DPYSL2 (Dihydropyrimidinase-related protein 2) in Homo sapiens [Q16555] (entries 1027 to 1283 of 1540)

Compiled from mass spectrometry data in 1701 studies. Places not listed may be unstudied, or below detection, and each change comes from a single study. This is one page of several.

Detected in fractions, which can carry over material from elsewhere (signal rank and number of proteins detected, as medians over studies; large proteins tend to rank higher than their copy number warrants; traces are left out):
  NLF cells, plasma membrane  #360 of 4300 (1 study)
  HIPEC cells, extracellular vesicles (Homo sapiens with Human betaherpesvirus 5)  #260 of 2300 (1 study)
  carotid atherosclerotic plaque, extracellular vesicles  #170 of 980 (2 studies, 120 to 220)
  U937 cells, culture medium  #250 of 2100 (1 study)
  placental mesenchymal stromal cells, extracellular vesicles  #160 of 880 (1 study)
  3D bone model, culture medium  #260 of 2300 (1 study)
  1411H cells, culture medium  #180 of 990 (1 study)
  HBEC34-KT cells, culture medium  #210 of 1400 (1 study)
  pancreatic ductal adenocarcinoma cells, secretome  #310 of 3100 (1 study)
  induced pluripotent stem cells, culture medium  #220 of 1600 (1 study)
  keratinocytes, culture medium  #190 of 1200 (1 study)
  HCT116 cells, cytoplasm  #300 of 3000 (2 studies, 300 to 310)
  IMR-90 cells, insoluble fraction  #480 of 7300 (1 study)
  HCC4018 cells, culture medium  #210 of 1500 (1 study)
  cancer-associated fibroblasts, culture medium  #360 of 4100 (1 study)
  HIPEC cells, extracellular vesicles  #270 of 2200 (1 study)
  SW480 cells, extracellular vesicles  #230 of 1600 (2 studies, 200 to 260)
  dental pulp stem cells, culture medium  #270 of 2300 (1 study)
  pancreatic cancer stem cells, culture medium  #210 of 1400 (1 study)
  SK-N-BE(2)-C cells, plasma membrane  #400 of 4900 (1 study)
  SW480 cells, culture medium  #350 of 3700 (2 studies, 250 to 440)
  liver, mitochondria  #130 of 480 (1 study)
  circulating angiogenic cells, culture medium  #190 of 1100 (1 study)
  myotubes, culture medium  #300 of 2500 (1 study)
  A549 cells, late endosomes (Homo sapiens with Influenza A virus)  #520 of 7200 (1 study)
  placenta, extracellular matrix  #210 of 1100 (1 study)
  colorectal cancer cell lines, culture medium  #400 of 4100 (1 study)
  H2228 cells, culture medium  #230 of 1300 (1 study)
  DiFi cells, extracellular nanoparticles  #230 of 1300 (1 study)
  U2OS cells, microtubule-enriched residue  #340 of 2800 (1 study)
  adipose-derived mesenchymal stromal cells, culture medium  #190 of 870 (4 studies, 120 to 270)
  glioblastoma cells, culture medium  #310 of 2300 (2 studies, 170 to 460)
  bone marrow mesenchymal stromal cells, culture medium  #290 of 1900 (1 study)
  A549 cells, early endosomes (Homo sapiens with Influenza A virus)  #570 of 7400 (1 study)
  AsPC-1 cells, culture medium  #240 of 1300 (1 study)
  HEK293F cells, cytoplasm  #500 of 5700 (1 study)
  SH-SY5Y cells, extracellular neuromelanin-like granules  #290 of 1900 (1 study)
  monocyte-derived macrophages, culture medium  #200 of 930 (1 study)
  blood vessel organoids, secretome  #150 of 510 (1 study)
  breast fibroblasts, extracellular vesicles  #230 of 1100 (1 study)
  C91/PL cells, virions (Homo sapiens with Human T-lymphotropic virus 1)  #320 of 2100 (1 study)
  T24 cells, extracellular matrix  #210 of 880 (1 study)
  stem cells from human exfoliated deciduous teeth, culture medium  #320 of 2100 (1 study)
  C-33 A cells, cytoplasm  #340 of 2300 (1 study)
  LNCaP cells, extracellular vesicles  #430 of 3800 (1 study)
  PANC-1 cells, culture medium  #370 of 2800 (1 study)
  HUVEC, culture medium  #400 of 3100 (1 study)
  Caco-2 cells, culture medium  #320 of 2100 (2 studies, 280 to 360)
  H1975 cells, culture medium  #250 of 1200 (1 study)
  WI-26 fibroblasts, culture medium  #320 of 2000 (1 study)
  KG-1a cells, SMA-resistant membranes  #370 of 2700 (1 study)
  Huh7 cells, culture medium  #280 of 1400 (1 study)
  BEAS-2B cells, nucleus  #450 of 3600 (1 study)
  pancreatic cancer cell lines, cell surface  #450 of 3600 (1 study)
  lung cancer cell lines, culture medium  #480 of 4100 (1 study)
  MOLM-13 cells, mitochondria  #350 of 2100 (1 study)
  MIA PaCa-2 cells, culture medium  #390 of 2600 (2 studies, 140 to 640)
  LoVo cells, extracellular vesicles  #340 of 2000 (1 study)
  cardiac progenitor cells, extracellular vesicles  #260 of 1100 (1 study)
  RPE1 cells, DNA-protein cross-links  #380 of 2200 (1 study)
  stomach, ultrafiltrate below 10 kDa  #330 of 1700 (1 study)
  KM12L4a cells, culture medium  #420 of 2700 (1 study)
  Kelly cells, plasma membrane  #470 of 3400 (1 study)
  AGS cells, extracellular vesicles (Homo sapiens with Helicobacter pylori)  #320 of 1600 (1 study)
  MCF7 cells, extracellular vesicles  #420 of 2600 (1 study)
  LoVo cells, culture medium  #380 of 2100 (1 study)
  pancreatic cancer cell lines, culture medium  #460 of 2900 (2 studies, 330 to 580)
  glomerulus, cellular fraction  #400 of 2300 (1 study)
  HT-29 cells, extracellular vesicles  #420 of 2300 (1 study)
  K562 cells, extracellular vesicles  #300 of 1200 (1 study)
  HEK293 cells, cytosol  #520 of 3500 (1 study)
  PC-3 cells, extracellular vesicles  #530 of 3600 (1 study)
  breast cancer bone metastatic cells, Dact1 condensates  #290 of 1100 (1 study)
  PLB-985 cells, extracellular vesicles  #350 of 1500 (1 study)
  metastatic melanoma tissue, extracellular vesicles  #700 of 6000 (1 study)
  U2OS cells, SDS-insoluble fraction  #280 of 1000 (1 study)
  BJ fibroblasts, protein aggregates  #350 of 1500 (1 study)
  fibroblasts, mitochondria-enriched membranes  #500 of 3100 (1 study)
  HF-TERT fibroblasts, cell surface (Homo sapiens with human cytomegalovirus)  #380 of 1700 (1 study)
  RPE-1 cells, cell-derived extracellular matrix  #320 of 1200 (1 study)
  HEK293 cells, soluble fraction  #610 of 4300 (1 study)
  primary NK cells, extracellular vesicles  #390 of 1700 (1 study)
  bronchoalveolar lavage fluid, depleted of abundant proteins  #390 of 1700 (1 study)
  amniotic fluid, extracellular vesicles  #560 of 3400 (2 studies, 490 to 630)
  AGS cells, extracellular vesicles  #360 of 1400 (1 study)
  PLB-985 cells, extracellular vesicles (Homo sapiens with Aspergillus fumigatus)  #380 of 1500 (1 study)
  MIA PaCa-2 cells, soluble fraction  #450 of 2000 (1 study)
  16HBE14o- cells, microvesicles  #630 of 3800 (1 study)
  neutrophils, cytosol  #400 of 1500 (1 study)
  SH-SY5Y cells, cell surface  #490 of 2300 (1 study)
  ascites, extracellular vesicles  #400 of 1500 (1 study)
  fibroblasts, organelles (Homo sapiens with Murine respirovirus)  #840 of 6700 (1 study)
  iPSC-derived cardiac fibroblast matrix, decellularized extracellular matrix  #790 of 5700 (1 study)
  fibroblasts, culture medium  #380 of 1300 (1 study)
  pancreatic cancer cell lines, nucleus  #560 of 2800 (1 study)
  16HBE14o- cells, microvesicles (Homo sapiens with Mycobacteroides abscessus)  #710 of 4500 (1 study)
  HS-5 cells, culture medium  #480 of 1900 (1 study)
  MDA-MB-231 cells, extracellular vesicles  #500 of 2000 (3 studies, 210 to 550)
  Huh7 cells, cytoplasm  #840 of 5700 (1 study)
  HEK293F cells, cytosol  #630 of 2900 (1 study)
  MCF10A cells, extracellular vesicles  #530 of 2100 (1 study)
  RKO cells, culture medium  #560 of 2200 (1 study)
  virions (Zaire ebolavirus with Homo sapiens)  #680 of 3300 (1 study)
  colorectal cancer organoids, culture medium  #720 of 3700 (1 study)
  N/TERT keratinocytes, cell surface  #640 of 2800 (1 study)
  TOM-1 cells, cell surface  #590 of 2300 (1 study)
  adipocytes, mitochondria  #550 of 2000 (1 study)
  SU-DHL-5 cells, chromatin  #740 of 3400 (1 study)
  Expi293F cells, extracellular vesicles  #680 of 2900 (1 study)
  trophectoderm stem cells, nanovesicles  #580 of 2100 (1 study)
  fibroblasts, organelles  #1000 of 6700 (1 study)
  U2OS cells, nucleus  #720 of 3100 (1 study)
  MDS-L cells, nucleus  #640 of 2400 (1 study)
  apoptotic bodies, extracellular vesicles  #620 of 2200 (1 study)
  HT-29 cells, culture medium  #610 of 2200 (1 study)
  HCT116 cells, culture medium  #650 of 2400 (2 studies, 640 to 660)
  U2OS cells, mitochondria-enriched membranes  #920 of 3900 (1 study)
  PANC-1 cells, extracellular vesicles  #760 of 2500 (1 study)
  RPE1 cells, chromatin  #1000 of 4600 (1 study)
  HEK293T cells, microsomes  #1300 of 6400 (1 study)
  H1299 cells, nuclear inclusions  #940 of 3300 (1 study)
  LAPC-4 cells, extracellular vesicles  #1300 of 5600 (1 study)
  retinal pigment epithelium, mitochondria-enriched fraction  #1100 of 4100 (1 study)
  U2OS cells, mitochondrial membranes  #1100 of 3600 (1 study)

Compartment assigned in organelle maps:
  cytosol  U2OS cells, HFFF2 cells, HEK293 cells, SGBS adipocytes, SGBS preadipocytes, THP-1 cells, iNeurons, HaCaT cells, iPSC-CMs, CFBE41o- cells, A549 cells
  cytoplasm  MRC-5 cells, fibroblasts, liver
  dense cytosol  MRC-5 cells, fibroblasts

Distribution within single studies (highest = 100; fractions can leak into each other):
  bone cancer cell lines 100, prostate cancer cell lines 72, central nervous system cancer cell lines 65, haematopoietic and lymphoid cancer cell lines 60, down to upper aerodigestive tract cancer cell lines 13
  PC-3 cells 100, ABC-1 cells 31
  BT-549 cells 100, HCC1569 cells 36, LCC2 cells 34, HCC1187 cells 32, down to SK-BR-3 cells 16
  BT-549 cells 100, HCC2157 cells 54, MDA-MB-231 cells 45, SUM185PE cells 41, down to MDA-MB-468 cells 31
  cortical neurons 100, neural progenitor cells 40, induced pluripotent stem cells 11
  hepatic stellate cells 100, Kupffer cells 86, liver sinusoidal endothelial cells 78, hepatocytes 2
  induced pluripotent stem cells 100, RKO cells 22, HT-29 cells 15
  ACHN cells 100, A-498 cells 88, ECRF24 cells 72, Caki-2 cells 71, down to Caki-1 cells 25
  TOM-1 cells cell surface 100, REH cells cell surface 68, SEM cells cell surface 44, BEL-1 cells cell surface 41, down to BV-173 cells cell surface 18
  subcutis 100, dermis 75, epidermis 46, stratum corneum 8
  RS4;11 cells 100, MOLM-13 cells 58, MV4-11 cells 52, OCI-AML5 cells 43, down to Kasumi-1 cells 1
  RPMI-7951 cells 100, SK-MEL-3 cells 45, A375 cells 34, SH-4 cells 32, down to SK-MEL-1 cells 13
  COG-LL-355h cells 100, MHH-CALL-4 cells 82, NALL-1 cells 68, COG-LL-394h cells 64, down to ALL-PO cells 31
  COR-L24 cells 100, TT cells 22, KYSE-270 cells 8, SU.86.86 cells 2
  foreskin fibroblasts 100, embryonic stem cells 51, 2102Ep cells 29
  spinal cord 100, subplate 97, dorsal subventricular zone 72, cerebellar cortex 60, down to medial ganglionic eminence 32
  HFE cells 100, MKN cells 41, NUGC cells 29
  fractions of trophectoderm stem cells: whole 100, extracellular vesicles 78, nanovesicles 13
  SK-N-AS cells 100, Jurkat cells 87, HEK293T cells 19, CAL-33 cells 2
  stromal vascular fraction 100, white adipose tissue 43, adipocytes 18
  RPE1 cells 100, U2OS cells 42, HEK293T cells 12, HCT116 cells 11
  HLE cells 100, SNU-387 cells 90, HLF cells 44, HepG2 cells 39, down to PLC/PRF/5 cells 1
  LPS141 cells 100, NCI-H2030 cells 87, SK-MEL-147 cells 87, NCI-H1975 cells 80, down to K562 cells 3
  AsPC-1 cells 100, SW1990 cells 73, HPAC cells 42, PANC-1 cells 40, down to Panc 10.05 cells 4
  A549 cells 100, GAMG cells 77, Jurkat cells 70, HepG2 cells 56, down to K562 cells 4
  HLE cells 100, SNU-387 cells 89, PH5CM-LTb1 cells 46, HLF cells 43, down to PLC/PRF/5 cells 1
  pancreatic stellate cells 100, PANC-1 and stellate cell co-culture 34, PANC-1 cells 25
  pancreatic stellate cells 100, PANC-1 and stellate cell co-culture 33, PANC-1 cells 19
  JHOC-5 cells 100, SK-OV-3 cells 86, OVSAHO cells 85, CaOV3 cells 79, down to NIH:OVCAR-3 cells 5
  gastric tumor stroma 100, gastric tumor tissue immune cells 42, gastric tumor tissue 21
  fractions of neural stem cells: cytosol 100, whole 89, nucleus 31
  NOMO-1 cells 100, MOLM-16 cells 44, K562 cells 36
  BT-549 cells 100, MCF10A cells 30, MDA-MB-231 cells 29
  fractions of HEK293T cells: whole 100, microsomes 70, SEC61b-positive ER membrane vesicles 44
  fractions of MDA-MB-231 cells: large extracellular vesicles 100, small extracellular vesicles 73, blebbisomes 54, motile vesicles 48

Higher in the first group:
  22Rv1 prostate cancer cells vs benign RWPE-1 cells, both in MEM — human 22Rv1 prostate cancer cells vs human RWPE-1 benign prostate epithelial cells — 6.7× (n=3)
  quiescent (G0) vs cycling (G1) — human acute myeloid leukemia cells sorted by cell-cycle state — 2× (n=3)
  about 26 weeks vs about 20 weeks of gestation — albumin-depleted amniotic fluid from pregnant women — 1.5× (n=7)
  osteogenic induction for 14 days vs growth medium (day 0), mock control cells — human ASC/TERT1 adipose-derived mesenchymal stem cells carrying an empty vector — 3× (n=3)
  osteogenic induction for 14 days vs growth medium (day 0), control shRNA cells — human ASC/TERT1 adipose-derived mesenchymal stem cells carrying a control shRNA vector — 3.1× (n=3)
  SARS-CoV-2 infection vs mock — primary human brain astrocytes cultured from healthy cortical tissue — 1.4× (n=3)
  BT-549 triple-negative breast cancer cells vs non-tumorigenic MCF-10A cells — human BT-549 breast cancer cells vs human MCF-10A breast epithelial cells — 3.3× (n=9)
  SARS-CoV-2 infection (24 h) vs mock — human Calu-3 cells — 1.9× (n=3)
  day 43 vs day 0 of differentiation — human cerebral organoids derived from stem cells — 1.7× (n=4)
  day 70 vs day 0 of differentiation — human cerebral organoids derived from stem cells — 2.7× (n=4)
  day 120 vs day 0 of differentiation — human cerebral organoids derived from stem cells — 2.7× (n=4)
  subarachnoid hemorrhage vs control — cerebrospinal fluid from human patients — 2.7× (n=4)
  96 h after BCR stimulation vs before stimulation — primary chronic lymphocytic leukemia B cells from peripheral blood of patients, cultured ex vivo — 1.6× (n=6)
  neurons vs neural progenitor cells — cortical neurons differentiated from human induced pluripotent stem cells vs neural progenitor cells differentiated from human induced pluripotent stem cells — 2.4× (n=6)
  cortical organoids (IDMA medium) vs undifferentiated iPSCs — 10-week cortical organoids differentiated from human induced pluripotent stem cells vs human induced pluripotent stem cells (UCLiOO017-A-1 line) — 9.8× (n=3)
  cortical organoids (BrainPhys medium) vs undifferentiated iPSCs — 10-week cortical organoids differentiated from human induced pluripotent stem cells vs human induced pluripotent stem cells (UCLiOO017-A-1 line) — 7.6× (n=3)
  leader vs follower subpopulation — conditioned medium of human H1299 leader subpopulation cells vs conditioned medium of human H1299 follower subpopulation cells — 4.6× (n=4)
  14 days of differentiation (PBS) vs undifferentiated — human neural stem cells differentiated in culture for 14 days vs human neural stem cells in culture — 1.7× (n=3)
  60 days of differentiation vs undifferentiated stem cells — human neocortex-derived neuroepithelial stem cell cultures — 2.7× (n=3)
  90 days of differentiation vs undifferentiated stem cells — human neocortex-derived neuroepithelial stem cell cultures — 4.7× (n=3)
  120 days of differentiation vs undifferentiated stem cells — human neocortex-derived neuroepithelial stem cell cultures — 6.9× (n=2)
  embryoid bodies vs iPSCs — embryoid bodies differentiated from human hi12 iPSCs vs human hi12 induced pluripotent stem cells — 1.4× (n=3)
  UVA irradiation (7 days) vs unirradiated — primary normal human epidermal keratinocytes (NHEK) expanded in culture — 2× (n=3)
  active eosinophilic esophagitis vs controls without active disease — esophageal biopsies from people — 1.5× (n=15)
  5 µM DDI199 (48 h) vs untreated — patient-derived GNS166 glioma stem cells — 2.1× (n=3)
  5 µM FRB44 vs untreated — patient-derived GNS166 glioma stem cells cultured as adherent neural stem cell cultures — 1.9× (n=4)
  5 µM FRB56 vs untreated — patient-derived GNS166 glioma stem cells cultured as adherent neural stem cell cultures — 1.7× (n=4)
  YRDC knockdown vs control knockdown, both in high threonine medium — human GSC456 glioblastoma stem cells — 1.3× (n=4)
  gefitinib-resistant HCC827/GR vs parental HCC827 — human HCC827 lung adenocarcinoma cells — 1.9× (n=3)
  CSC-enriched spheroids in serum-free 3D culture vs adherent parental cells in serum-containing medium — human HCT116 colorectal cancer cells — 2× (n=3)
  chronic heat stress 39 °C for 4 days vs 37 °C, Hsp90α knockout — human HEK293T cells — 1.7× (n=3)
  chronic heat stress 39 °C for 4 days vs 37 °C, Hsp90β knockout — human HEK293T cells — 1.6× (n=3)
  10 µM tebufenpyrad (24 h) vs DMSO solvent control — culture medium of differentiated human HepaRG cells — 3.6× (n=3)
  two weeks vs one week in culture, untreated — 3D spheroids of primary human hepatocytes — 1.9× (n=3)
  PSTK knockout vs wild type — human HT-1080 cells — 1.6× (n=5)
  PSTK knockout vs wild type, both treated with BSO — human HT-1080 cells — 1.6× (n=5)
  ionizing radiation-induced senescence vs proliferating cells — human hTERT RPE-1 retinal pigment epithelial cells — 1.8× (n=4)
  serum starvation (0.01% FBS, 1 day) vs complete medium — proliferative early-passage human IMR90 lung fibroblasts — 2.4× (n=3)
  Ngn2-induced neurons (18 days) vs hiPSCs — human hiPSC-derived Ngn2-induced neurons vs human hiPSCs — 5× (n=2)
  differentiation time point 10 vs time point 1 — human iPSC-derived NGN2-induced glutamatergic neurons — 2.2× (n=2)
  day 2 vs day 0 of neuronal differentiation — H9 human embryonic stem cells differentiating into induced neurons by NGN2 induction — 1.6× (n=2)
  day 4 vs day 0 of neuronal differentiation — H9 human embryonic stem cells differentiating into induced neurons by NGN2 induction — 1.6× (n=2)
  day 6 vs day 0 of neuronal differentiation — H9 human embryonic stem cells differentiating into induced neurons by NGN2 induction — 1.7× (n=2)
  day 8 vs day 0 of neuronal differentiation — H9 human embryonic stem cells differentiating into induced neurons by NGN2 induction — 2.8× (n=2); this study has 2 more such comparisons
  9 days of differentiation vs undifferentiated iPSCs — human iPSC-derived NGN2-induced glial-free excitatory neurons (igNeurons) differentiated from iPSCs — 5.7× (n=3)
  day 15 vs day 9 of differentiation — human iPSC-derived NGN2-induced glial-free excitatory neurons (igNeurons) differentiated from iPSCs — 1.6× (n=3)
  day 40 neurons vs undifferentiated iPSCs — human iPSC-derived NGN2-induced glial-free excitatory neurons (igNeurons) differentiated from iPSCs — 9.7× (n=3)
  day 7 of neuronal induction vs undifferentiated iPSCs — human iPSC-derived cells carrying doxycycline-inducible NGN2, cultured feeder-free — 3.3× (n=3)
  day 14 of neuronal induction vs undifferentiated iPSCs — human iPSC-derived cells carrying doxycycline-inducible NGN2, cultured feeder-free — 3.8× (n=3)
  passage 0 vs day 17 of differentiation — human induced pluripotent stem cells differentiated into keratinocytes in culture — 1.5× (n=5)
  day 3 of neuronal differentiation vs undifferentiated iPSCs — human KOLF2.1J iPSCs differentiated into neurons in culture — 1.8× (n=5)
  day 7 of neuronal differentiation vs undifferentiated iPSCs — human KOLF2.1J iPSCs differentiated into neurons in culture — 3.7× (n=5)
  day 10 of neuronal differentiation vs undifferentiated iPSCs — human KOLF2.1J iPSCs differentiated into neurons in culture — 6.2× (n=5)
  day 14 of neuronal differentiation vs undifferentiated iPSCs — human KOLF2.1J iPSCs differentiated into neurons in culture — 7.3× (n=5); this study has 2 more such comparisons
  day 1 vs day 0 of doxycycline-induced NGN3 differentiation — human NGN3-inducible iPSC-derived neurons (NGN3m line) differentiated in culture — 1.5× (n=3)
  day 3 vs day 0 of doxycycline-induced NGN3 differentiation — human NGN3-inducible iPSC-derived neurons (NGN3m line) differentiated in culture — 2× (n=3)
  day 5 vs day 0 of doxycycline-induced NGN3 differentiation — human NGN3-inducible iPSC-derived neurons (NGN3m line) differentiated in culture — 2.6× (n=3)
  chronic BRAF-inhibitor resistant vs parental, both DMSO-treated — human K029A melanoma cells — 3.4× (n=3)
  imatinib-resistant ImR vs parental K562, both drug-free — human K562 chronic myeloid leukemia cells and their imatinib-resistant derivative ImR — 1.9× (n=4)
  polyomavirus BK nephropathy vs stable graft function control — formalin-fixed paraffin-embedded kidney transplant biopsies from patients — 3.2× (n=5, technical repeats)
  severe alcohol-related hepatitis vs healthy liver — RIPA-soluble protein fraction of human liver tissue — 3.8× (n=11)
  alcohol-related cirrhosis vs healthy liver — RIPA-soluble protein fraction of human liver tissue — 2.4× (n=11)
  severe alcohol-related hepatitis vs healthy liver — RIPA-insoluble protein fraction of human liver tissue — 3× (n=11)
  apalutamide-resistant vs parental — human LNCaP prostate cancer cells grown in 2D culture — 2.1× (n=3)
  bicalutamide-resistant vs parental — human LNCaP prostate cancer cells grown as 3D organoids in matrix — 1.8× (n=4)
  apalutamide-resistant vs parental — human LNCaP prostate cancer cells grown as 3D organoids in matrix — 2× (n=4)
  day 15 of differentiation vs day 0, wild type — human LUHMES cells differentiated towards neurons in culture — 5.7× (n=3)
  CL1-5 cell line vs CL1-0 cell line — membrane proteins from human lung adenocarcinoma cell lines — quantified only in CL1-5 (n=3)
  long-term estrogen-deprived (LTED) vs parental, both serum-starved and unstimulated — human MCF7 breast cancer cells — 3.1× (n=3)
  long-term estrogen-deprived (LTED) cells in their own estrogen-free medium vs parental cells in normal medium — human MCF7 breast cancer cells — 3.8× (n=3)
  long-term estrogen deprivation vs parental regular medium — human MCF7 breast cancer cells — 4.3× (n=3)
  palbociclib (7 days) vs DMSO, in serum-containing medium — human MDA-MB-231 breast cancer cells — 2× (n=2)
  palbociclib (7 days) vs DMSO, serum-free medium for the last 24 h — human MDA-MB-231 breast cancer cells — 1.5× (n=3)
  palbociclib (7 days) vs DMSO — serum-free culture medium of human MDA-MB-231 breast cancer cells — 1.5× (n=3)
  radioresistant vs parental (radiosensitive) — human MDA-MB-231 triple-negative breast cancer cells — 2× (n=3)
  differentiation time point 10 vs time point 1 — human iPSC-derived patterned motor neurons — 5.9× (n=2)
  neural progenitor cells vs pluripotent stem cells — neural progenitor cells differentiated from human induced pluripotent stem cells vs human induced pluripotent stem cells — 3.5× (n=6)
  3D neurosphere culture vs 2D monolayer culture — iPSC-derived neural stem cells from human donors — 1.6× (n=5)
  day 21 neural stem cells vs day 0 iPSCs — 3D neural stem cell spheroids derived from human SBAD2 iPSCs by neural induction vs human SBAD2 induced pluripotent stem cells — 2.6× (n=5)
  EZH2 inhibitor vs DMSO — human OCI-Ly8 diffuse large B cell lymphoma cells — 2× (n=4)
  DOT1L inhibitor plus EZH2 inhibitor vs DMSO — human OCI-Ly8 diffuse large B cell lymphoma cells — 2.5× (n=4)
  RMC-7977 (168 h) vs DMSO — human PANC-1 pancreatic cancer cells — 1.6× (n=3)
  pancreatoblastoma vs normal — formalin-fixed paraffin-embedded pancreas tissue from people — 1.9× (n=9)
  pancreatic ductal adenocarcinoma vs normal — formalin-fixed paraffin-embedded pancreas tissue from people — 2× (n=9)
  day 59 duct-like organoids vs day 13 pancreatic progenitors — pancreatic cells differentiated in vitro from human embryonic stem cell line HUES8 — 1.5× (n=3)
  PC3 prostate cancer cells vs benign RWPE-1 cells, both in MEM — human PC3 prostate cancer cells vs human RWPE-1 benign prostate epithelial cells — 3.1× (n=3)
  STAU1 knockdown vs control — human RD embryonal rhabdomyosarcoma cells — 1.8× (n=3)
  day 3 vs day 0 of neuronal induction, 2D culture — human ReNcell neural stem cells differentiated into neurons — 1.7× (n=2)
  day 8 vs day 0 of neuronal induction, 2D culture — human ReNcell neural stem cells differentiated into neurons — 2.5× (n=2)
  day 18 vs day 0 of neuronal induction, 2D culture — human ReNcell neural stem cells differentiated into neurons — 2.3× (n=2)
  palbociclib 6 days vs 2 days — human RPE1 cells arrested in G1 with palbociclib — 1.3× (n=3)
  palbociclib alone (enlarged) vs palbociclib plus Torin1 for 6 days — human RPE1 cells arrested in G1 with palbociclib — 1.4× (n=3)
  differentiated vs undifferentiated, wild type — human SH-SY5Y neuroblastoma cells — 1.7× (n=3)
  3D culture vs 2D culture — human SK-HEP-1 hepatocellular carcinoma cells — 1.5× (n=4)
  8 days vs 0 min of differentiation — human pluripotent stem cells differentiating into cerebral organoids — 1.6× (n=4)